**Homo sapiens Ankyrin repeat and SAM domain-containing protein 6 (ANKS6)**

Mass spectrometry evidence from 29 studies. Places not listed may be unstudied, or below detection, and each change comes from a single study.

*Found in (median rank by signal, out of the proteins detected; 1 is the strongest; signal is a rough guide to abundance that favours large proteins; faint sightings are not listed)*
- decidua  no. 1100 of 1900 (1 study)
- skeletal muscle  no. 1800 of 5100 (1 study)
- NCI-H2030 cells  no. 3200 of 7900 (1 study)
- pancreas  no. 3300 of 6200 (1 study)
- D283 Med cells  no. 4400 of 9600 (1 study)
- colon organoids  no. 4100 of 7500 (1 study)
- A549 cells  no. 4400 of 8600 (2 studies, 4000 to 4700)
- mesenchymal stem cells  no. 4000 of 6300 (1 study)
- K562 cells  no. 4400 of 6900 (3 studies, 3500 to 5800)
- SU.86.86 cells  no. 5100 of 7900 (1 study)
- TT cells  no. 5600 of 8100 (1 study)
- HEK293 Flp-In cells  no. 5800 of 8400 (1 study)
- HEK293 cells  no. 7000 of 11000 (1 study)
- Merkel cell carcinoma xenograft tumor (Homo sapiens with Mus musculus)  no. 7400 of 11000 (1 study)

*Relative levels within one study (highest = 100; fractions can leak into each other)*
- MDA-MB-157 cells 100, CAL-51 cells 86, HCC1419 cells 82, SUM149PT cells 69, down to T47D cells 16
- NALM-16 cells 100, 697 cells 94, Jurkat cells 57, TANOUE cells 56, down to BE-13 cells 8
- fractions of neural stem cells: nucleus 100, cytosol 16, whole 12

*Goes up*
- human MDA-MB-231 breast cancer cells | CD44 siRNA knockdown vs control | 1.3× (n=3)

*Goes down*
- human HEK293T cells | MG132 vs DMSO in complete medium | 1.9× (n=4)
- human jejunal enteroids derived from adult stem cells | basal-out suspension culture vs Matrigel culture, both in differentiation medium for 6 days | 9.2× (n=4)
- human jejunal enteroids derived from adult stem cells | apical-out suspension culture vs Matrigel culture, both in differentiation medium for 6 days | 4.9× (n=4)
- human NCI-H1944 lung adenocarcinoma cells | IFN-γ (48 h) vs no IFN-γ, both with negative control siRNA | 1.5× (n=3)

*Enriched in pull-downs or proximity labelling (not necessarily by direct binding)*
- streptavidin pull-downs from human Flp-In T-REx HEK293 cells expressing BirA* fusion proteins, treated with tetracycline and biotin | EPHB6-BirA*-FLAG pull-down vs YFP-BirA*-FLAG control | quantified only in EPHB6 bait (n=3)
- streptavidin pull-downs of miniTurbo proximity labelling in human Flp-In T-REx 293 cells | LYN-miniTurbo pull-down vs GFP-miniTurbo, both DMSO | 3.4× (n=3)
- streptavidin pull-downs from human HEK293T cells | miniTurbo-CSNK1G1 (30 min biotin) vs miniTurbo-V5 alone (60 min biotin) | quantified only in CK1γ1 bait (n=3)

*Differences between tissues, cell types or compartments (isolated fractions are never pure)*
- human neural stem cells | nucleus vs whole cell input | 7.5× higher (n=4)
- human neural stem cells | nucleus vs cytosol | 6.4× higher (n=4)

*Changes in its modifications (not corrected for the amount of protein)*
- S657 phosphorylation (Q68DC2): human DLD-1 cells | 10% serum (10 min) vs untreated | 4.2× lower (n=4)
- S657 phosphorylation (Q68DC2): human ML-1 cells | 10% serum (10 min) vs untreated | 1.6× lower (n=4)
- S657 phosphorylation (Q68DC2): human retinal pigment epithelial cells | okadaic acid vs untreated | 1.9× higher (n=3)
- S734 phosphorylation (Q68DC2): human OVCAR5 ovarian cancer cells | cisplatin for 24 h vs untreated, V5-CT45 cells | 1.7× lower (n=4)